LPS 19:0

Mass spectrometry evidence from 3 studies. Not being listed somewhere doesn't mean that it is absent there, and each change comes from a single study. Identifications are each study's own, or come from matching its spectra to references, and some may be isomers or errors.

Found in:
small intestine (Mus musculus): 1 study
bone marrow (Mus musculus): 1 study
liver (Mus musculus): 1 study
skeletal muscle (Mus musculus): 1 study